Title: Metabolites identified by untargeted LC-MS/MS in pooled tissues of the silk tree Albizia julibrissin

Albizia julibrissin, the Persian silk tree or mimosa, is a legume tree valued in traditional medicine. Its bark and flowers are rich in flavonoids, saponins and lignans. Several of its tissues were pooled into one reference sample and profiled by liquid chromatography with tandem mass spectrometry. Compounds were named by matching fragment spectra to libraries.

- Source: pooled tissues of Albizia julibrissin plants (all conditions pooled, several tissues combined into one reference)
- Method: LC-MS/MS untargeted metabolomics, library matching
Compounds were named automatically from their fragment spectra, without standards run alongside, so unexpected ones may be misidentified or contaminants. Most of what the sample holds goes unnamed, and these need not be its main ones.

- 3-O-Methylquercetin
- 5'-Methylthioadenosine
- Asp-Phe
- Coumaroylagmatine
- Cytosine
- Eudesmin
- Feruloylputrescine
- FMN
- Guanosine
- Jaranol
- Loliolide
- N6,N6,N6-Trimethyllysine
- N6-Threonylcarbamoyladenosine
- Phloretin
- Phosphocholine
- Proline
- Riboflavin
- Sinapic acid
- Tetrahydroharman-3-carboxylic acid
- Tryptophan

The matches include typical plant specialised metabolites: the flavonols 3-O-methylquercetin and jaranol, the lignan eudesmin and the carotenoid-derived lactone loliolide. Hydroxycinnamic acid conjugates of polyamines and guanidines, coumaroylagmatine and feruloylputrescine, also appear, alongside sinapic acid. The rest is general metabolism: nucleosides and modified nucleosides, riboflavin with FMN, amino acids and phosphocholine.